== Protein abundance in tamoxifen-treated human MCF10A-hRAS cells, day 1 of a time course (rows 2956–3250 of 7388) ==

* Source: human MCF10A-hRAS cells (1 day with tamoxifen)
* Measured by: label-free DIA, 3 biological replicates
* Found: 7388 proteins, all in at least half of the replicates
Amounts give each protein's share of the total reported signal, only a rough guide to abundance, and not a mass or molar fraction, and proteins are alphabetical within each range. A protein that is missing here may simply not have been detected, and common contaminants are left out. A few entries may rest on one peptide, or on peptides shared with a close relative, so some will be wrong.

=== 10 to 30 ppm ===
* ABCC3 – ATP-binding cassette sub-family C member 3
* ABHD16A – Phosphatidylserine lipase ABHD16A
* ACADSB – Short/branched chain specific acyl-CoA dehydrogenase, mitochondrial
* ACAP2 – Arf-GAP with coiled-coil, ANK repeat and PH domain-containing protein 2
* ACBD5 – Acyl-CoA-binding domain-containing protein 5
* ACSF2 – Medium-chain acyl-CoA ligase ACSF2, mitochondrial
* ACTR10 – Actin-related protein 10
* ADGRE5 – Adhesion G protein-coupled receptor E5
* AKAP8L – A-kinase anchor protein 8-like
* AKT1 – RAC-alpha serine/threonine-protein kinase
* ALDH4A1 – Delta-1-pyrroline-5-carboxylate dehydrogenase, mitochondrial
* ALG1 – Chitobiosyldiphosphodolichol beta-mannosyltransferase
* ANAPC1 – Anaphase-promoting complex subunit 1
* ANO10 – Anoctamin-10
* APLP2 – Amyloid beta precursor like protein 2
* APOOL – MICOS complex subunit MIC27
* ARFGAP3 – ADP-ribosylation factor GTPase-activating protein 3
* ARHGAP35 – Rho GTPase-activating protein 35
* ARMC6 – Armadillo repeat-containing protein 6
* ARPC1A – Actin-related protein 2/3 complex subunit 1A
* ATP6V1B1 – V-type proton ATPase subunit B, kidney isoform
* BAG5 – BAG family molecular chaperone regulator 5
* BCL2L1 – Bcl-2-like protein 1
* BCL9L – B-cell CLL/lymphoma 9-like protein
* BCR – Breakpoint cluster region protein
* C11orf68 – UPF0696 protein C11orf68
* CA12 – Carbonic anhydrase 12
* CAMSAP2 – Calmodulin-regulated spectrin-associated protein 2
* CANT1 – Soluble calcium-activated nucleotidase 1
* CASP4 – Caspase-4
* CCDC51 – Mitochondrial potassium channel
* CCS – Copper chaperone for superoxide dismutase
* CD2BP2 – CD2 antigen cytoplasmic tail-binding protein 2
* CD59 – CD59 glycoprotein
* CD81 – CD81 antigen
* CD9 – CD9 antigen
* CDIPT – CDP-diacylglycerol--inositol 3-phosphatidyltransferase
* CDK18 – Cyclin-dependent kinase 18
* CDK5 – Cyclin-dependent kinase 5
* CFAP20 – Cilia- and flagella-associated protein 20
* CHMP2B – Charged multivesicular body protein 2b
* CHMP3 – Charged multivesicular body protein 3
* CHMP7 – Charged multivesicular body protein 7
* CIAO2B – Cytosolic iron-sulfur assembly component 2B
* CIC – Protein capicua homolog
* CLIP2 – CAP-Gly domain-containing linker protein 2
* CLP1 – Polyribonucleotide 5'-hydroxyl-kinase Clp1
* CMC1 – COX assembly mitochondrial protein homolog
* CNOT3 – CCR4-NOT transcription complex subunit 3
* COG3 – Conserved oligomeric Golgi complex subunit 3
* CTSA – Lysosomal protective protein
* CUTC – Copper homeostasis protein cutC homolog
* CWF19L1 – CWF19-like protein 1
* CYSRT1 – Cysteine-rich tail protein 1
* DAD1 – Dolichyl-diphosphooligosaccharide--protein glycosyltransferase subunit DAD1
* DCBLD2 – Discoidin, CUB and LCCL domain-containing protein 2
* DHTKD1 – 2-oxoadipate dehydrogenase complex component E1
* DHX8 – ATP-dependent RNA helicase DHX8
* DIMT1 – Dimethyladenosine transferase
* DOCK9 – Dedicator of cytokinesis protein 9
* DPH5 – Diphthine methyl ester synthase
* DYNLL1 – Dynein light chain 1, cytoplasmic
* EDC3 – Enhancer of mRNA-decapping protein 3
* EEFSEC – Selenocysteine-specific elongation factor
* EFR3A – Protein EFR3 homolog A
* EHBP1 – EH domain-binding protein 1
* EIF2D – Eukaryotic translation initiation factor 2D
* ENDOD1 – Endonuclease domain-containing 1 protein
* EPB41L5 – Band 4.1-like protein 5
* ERLIN1 – Erlin-1
* EXOC5 – Exocyst complex component 5
* EXOC8 – Exocyst complex component 8
* EXOSC3 – Exosome complex component RRP40
* EXOSC7 – Exosome complex component RRP42
* FAM83B – Protein FAM83B
* FBXL18 – F-box/LRR-repeat protein 18
* FDX1 – Adrenodoxin, mitochondrial
* FPGS – Folylpolyglutamate synthase, mitochondrial
* GAB1 – GRB2-associated-binding protein 1
* GALNT1 – Polypeptide N-acetylgalactosaminyltransferase 1
* GNB4 – Guanine nucleotide-binding protein subunit beta-4
* GOLM2 – Protein GOLM2
* GPX4 – Phospholipid hydroperoxide glutathione peroxidase GPX4
* GRHL2 – Grainyhead-like protein 2 homolog
* GRIPAP1 – GRIP1-associated protein 1
* GRK2 – Beta-adrenergic receptor kinase 1
* GSK3A – Glycogen synthase kinase-3 alpha
* GTF2B – Transcription initiation factor IIB
* GTPBP10 – GTP-binding protein 10
* GUF1 – Translation factor GUF1, mitochondrial
* H0YIV9 – Glutamyl-tRNA(Gln) amidotransferase subunit C, mitochondrial
* H2AC21 – Histone H2A type 2-B
* HAGH – Hydroxyacylglutathione hydrolase, mitochondrial
* hCG_1984214 – HCG1984214, isoform CRA_a
* HDDC2 – 5'-deoxynucleotidase HDDC2
* HEATR3 – HEAT repeat-containing protein 3
* HERC2 – E3 ubiquitin-protein ligase HERC2
* HEXIM1 – Protein HEXIM1
* HMOX1 – Heme oxygenase 1
* HRH4 – Histamine H4 receptor
* HSF1 – Heat shock factor protein 1
* HTRA2 – Serine protease HTRA2, mitochondrial
* IAH1 – Isoamyl acetate-hydrolyzing esterase 1 homolog
* IGSF3 – Immunoglobulin superfamily member 3
* INPP5F – Phosphatidylinositide phosphatase SAC2
* INTS3 – Integrator complex subunit 3
* INTS9 – Integrator complex subunit 9
* IRF2BP2 – Interferon regulatory factor 2-binding protein 2
* ITGB5 – Integrin beta-5
* JMJD6 – Bifunctional arginine demethylase and lysyl-hydroxylase JMJD6
* KATNA1 – Katanin p60 ATPase-containing subunit A1
* KEAP1 – Kelch-like ECH-associated protein 1
* KIN – DNA/RNA-binding protein KIN17
* KLRG2 – Killer cell lectin-like receptor subfamily G member 2
* KMO – Kynurenine 3-monooxygenase
* KRR1 – KRR1 small subunit processome component homolog
* LACTB2 – Endoribonuclease LACTB2
* LAMTOR3 – Ragulator complex protein LAMTOR3
* LARP7 – La-related protein 7
* LMBRD1 – Lysosomal cobalamin transport escort protein LMBD1
* LNPK – Endoplasmic reticulum junction formation protein lunapark
* LPCAT2 – Lysophosphatidylcholine acyltransferase 2
* LPCAT4 – Lysophospholipid acyltransferase LPCAT4
* LRRC8A – Volume-regulated anion channel subunit LRRC8A
* LRRC8E – Volume-regulated anion channel subunit LRRC8E
* LSM12 – Protein LSM12
* LSM14A – Protein LSM14 homolog A
* LYN – Tyrosine-protein kinase Lyn
* LYPLAL1 – Lysophospholipase-like protein 1
* MAGED2 – Melanoma-associated antigen D2
* MAN2B1 – Lysosomal alpha-mannosidase
* MAP3K20 – Mitogen-activated protein kinase kinase kinase 20
* MAPKAPK3 – MAP kinase-activated protein kinase 3
* MBOAT7 – Membrane-bound acylglycerophosphatidylinositol O-acyltransferase MBOAT7
* MCC – Colorectal mutant cancer protein
* MCRIP2 – MAPK regulated corepressor interacting protein 2
* MED12 – Mediator of RNA polymerase II transcription subunit 12
* MEPCE – 7SK snRNA methylphosphate capping enzyme
* METTL3 – N(6)-adenosine-methyltransferase catalytic subunit METTL3
* MIA2 – Melanoma inhibitory activity protein 2
* MKI67 – Proliferation marker protein Ki-67
* MKKS – Alternative protein MKKS
* MLPH – Melanophilin
* MLX – Max-like protein X
* MMAB – Corrinoid adenosyltransferase MMAB
* MRI1 – Methylthioribose-1-phosphate isomerase
* MROH6 – Maestro heat-like repeat-containing protein family member 6
* MRPS10 – Small ribosomal subunit protein uS10m
* MRPS33 – Small ribosomal subunit protein mS33
* MRPS6 – Small ribosomal subunit protein bS6m
* MSRA – Mitochondrial peptide methionine sulfoxide reductase
* MTR – Methionine synthase
* NADK2 – NAD kinase 2, mitochondrial
* NAV1 – Neuron navigator 1
* NBEAL2 – Neurobeachin-like protein 2
* NBN – Nibrin
* NCDN – Neurochondrin
* NCOA3 – Nuclear receptor coactivator 3
* NDUFAF3 – NADH dehydrogenase [ubiquinone] 1 alpha subcomplex assembly factor 3
* NECAP1 – Adaptin ear-binding coat-associated protein 1
* NELFA – Negative elongation factor A
* NELFCD – Negative elongation factor C/D
* NIF3L1 – NIF3-like protein 1
* NOA1 – Nitric oxide-associated protein 1
* NOL3 – Nucleolar protein 3
* NOL7 – U3 small nucleolar RNA-associated protein NOL7
* NOTCH2 – Neurogenic locus notch homolog protein 2
* NSA2 – Ribosome biogenesis protein NSA2 homolog
* NSUN5 – 28S rRNA (cytosine-C(5))-methyltransferase
* NT5C3A – Cytosolic 5'-nucleotidase 3A
* NUBPL – Iron-sulfur cluster transfer protein NUBPL
* NUDT9 – ADP-ribose pyrophosphatase, mitochondrial
* NUP58 – Nucleoporin p58/p45
* OSBPL2 – Oxysterol-binding protein-related protein 2
* OSGEP – tRNA N6-adenosine threonylcarbamoyltransferase
* OTUD6B – Deubiquitinase OTUD6B
* PARVB – Beta-parvin
* PBK – Lymphokine-activated killer T-cell-originated protein kinase
* PCM1 – Pericentriolar material 1 protein
* PCYT2 – Ethanolamine-phosphate cytidylyltransferase
* PEF1 – Peflin
* PEX19 – Peroxisomal biogenesis factor 19
* PHKB – Phosphorylase b kinase regulatory subunit beta
* PHLDA2 – Pleckstrin homology-like domain family A member 2
* PIH1D1 – PIH1 domain-containing protein 1
* PIK3C3 – Phosphatidylinositol 3-kinase catalytic subunit type 3
* PLCG1 – 1-phosphatidylinositol 4,5-bisphosphate phosphodiesterase gamma-1
* PLP2 – Proteolipid protein 2
* PLXNA1 – Plexin-A1
* PNKP – Bifunctional polynucleotide phosphatase/kinase
* PNO1 – RNA-binding protein PNO1
* POLR1B – DNA-directed RNA polymerase I subunit RPA2
* POLR2J – DNA-directed RNA polymerase II subunit RPB11-a
* POLR3D – DNA-directed RNA polymerase III subunit RPC4
* POLRMT – DNA-directed RNA polymerase, mitochondrial
* POMP – Proteasome maturation protein
* PPAN – Suppressor of SWI4 1 homolog
* PPIL1 – Peptidyl-prolyl cis-trans isomerase-like 1
* PPP1R10 – Serine/threonine-protein phosphatase 1 regulatory subunit 10
* PPP3R1 – Calcineurin subunit B type 1
* PRCC – Proline-rich protein PRCC
* PRKCI – Protein kinase C iota type
* PRKRA – Interferon-inducible double-stranded RNA-dependent protein kinase activator A
* PROSER2 – Proline and serine-rich protein 2
* PRPS2 – Ribose-phosphate pyrophosphokinase 2
* PRPSAP1 – Phosphoribosyl pyrophosphate synthase-associated protein 1
* PSMG2 – Proteasome assembly chaperone 2
* PTER – N-acetyltaurine hydrolase
* PTGES3 – Prostaglandin E synthase 3
* PTGR1 – Prostaglandin reductase 1
* PTP4A1 – Protein tyrosine phosphatase type IVA 1
* PTPRE – Receptor-type tyrosine-protein phosphatase epsilon
* QTRT1 – Queuine tRNA-ribosyltransferase catalytic subunit 1
* RAB35 – Ras-related protein Rab-35
* RAB5B – Ras-related protein Rab-5B
* RAB9A – Ras-related protein Rab-9A
* RABGGTB – Geranylgeranyl transferase type-2 subunit beta
* RAD21 – Double-strand-break repair protein rad21 homolog
* RALGAPB – Ral GTPase-activating protein subunit beta
* RARS2 – Probable arginine--tRNA ligase, mitochondrial
* RBBP6 – E3 ubiquitin-protein ligase RBBP6
* RBM26 – RNA-binding protein 26
* RBM47 – RNA-binding protein 47
* REPS1 – RalBP1-associated Eps domain-containing protein 1
* RMC1 – Regulator of MON1-CCZ1 complex
* RMDN3 – Regulator of microtubule dynamics protein 3
* RPA2 – Replication protein A 32 kDa subunit
* RPAP1 – RNA polymerase II-associated protein 1
* RPE – Ribulose-phosphate 3-epimerase
* RPS6KA4 – Ribosomal protein S6 kinase alpha-4
* RRP7A – Ribosomal RNA-processing protein 7 homolog A
* RRP8 – Ribosomal RNA-processing protein 8
* RTL8C – Retrotransposon Gag-like protein 8C
* SAP130 – Histone deacetylase complex subunit SAP130
* SCAMP2 – Secretory carrier-associated membrane protein 2
* SCPEP1 – Retinoid-inducible serine carboxypeptidase
* SDAD1 – Protein SDA1 homolog
* SDC1 – Syndecan-1
* SEPTIN8 – Septin-8
* SETD7 – Histone-lysine N-methyltransferase SETD7
* SLC7A1 – High affinity cationic amino acid transporter 1
* SMARCD2 – SWI/SNF-related matrix-associated actin-dependent regulator of chromatin subfamily D member 2
* SMNDC1 – Survival of motor neuron-related-splicing factor 30
* SMPD4 – Sphingomyelin phosphodiesterase 4
* SP100 – Nuclear autoantigen Sp-100
* SPATS2L – SPATS2-like protein
* SPRYD4 – SPRY domain-containing protein 4
* ST14 – Suppressor of tumorigenicity 14 protein
* STAP2 – Signal-transducing adaptor protein 2
* STXBP1 – Syntaxin-binding protein 1
* SUGP2 – SURP and G-patch domain-containing protein 2
* SUN1 – SUN domain-containing protein 1
* SUN2 – SUN domain-containing protein 2
* SURF6 – Surfeit locus protein 6
* TAB1 – TGF-beta-activated kinase 1 and MAP3K7-binding protein 1
* TACC1 – Transforming acidic coiled-coil-containing protein 1
* TAMM41 – Phosphatidate cytidylyltransferase, mitochondrial
* TAP1 – Antigen peptide transporter 1
* TBC1D2 – TBC1 domain family member 2A
* TBC1D30 – TBC1 domain family member 30
* TBC1D5 – TBC1 domain family member 5
* TBCC – Tubulin-specific chaperone C
* TEX264 – Testis-expressed protein 264
* THOC3 – THO complex subunit 3
* THOC6 – THO complex subunit 6
* TIMM23 – Mitochondrial import inner membrane translocase subunit Tim23
* TMA7 – Translation machinery-associated protein 7
* TMED7 – Transmembrane emp24 domain-containing protein 7
* TNFAIP2 – Tumor necrosis factor alpha-induced protein 2
* TOM1L1 – TOM1-like protein 1
* TOR1A – Torsin-1A
* TP53BP1 – TP53-binding protein 1
* TRADD – Tumor necrosis factor receptor type 1-associated DEATH domain protein
* TRAPPC4 – Trafficking protein particle complex subunit 4
* TRIP4 – Activating signal cointegrator 1
* TRUB1 – Pseudouridylate synthase TRUB1
* TSPYL1 – Testis-specific Y-encoded-like protein 1
* TTC23 – Tetratricopeptide repeat protein 23
* TTC27 – Tetratricopeptide repeat protein 27
* UBA5 – Ubiquitin-like modifier-activating enzyme 5
* UBE2E1 – Ubiquitin-conjugating enzyme E2 E1
* UBE2Q1 – Ubiquitin-conjugating enzyme E2 Q1
* UBQLN2 – Ubiquilin-2
* UTP25 – U3 small nucleolar RNA-associated protein 25 homolog
* UTP3 – Something about silencing protein 10
* UTP6 – U3 small nucleolar RNA-associated protein 6 homolog
* VCPIP1 – Deubiquitinating protein VCPIP1
* VIPAS39 – Spermatogenesis-defective protein 39 homolog
* VPS36 – Vacuolar protein-sorting-associated protein 36
* VPS51 – Vacuolar protein sorting-associated protein 51 homolog
* WASH3P/WASH2P – Putative WAS protein family homolog 3
* WDHD1 – WD repeat and HMG-box DNA-binding protein 1
* WDR5 – WD repeat-containing protein 5
* WDR82 – WD repeat-containing protein 82
* YTHDC2 – 3'-5' RNA helicase YTHDC2